Xenopus laevis pfn1.L – Profilin [Q3KQ82]

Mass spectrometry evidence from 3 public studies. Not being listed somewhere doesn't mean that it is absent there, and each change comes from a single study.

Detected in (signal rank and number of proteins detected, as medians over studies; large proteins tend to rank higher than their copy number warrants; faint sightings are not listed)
- D11 blastomere  no. 130 of 430 (1 study)
- animal cap blastomeres  no. 230 of 740 (1 study)
- oocytes  no. 1400 of 5100 (1 study)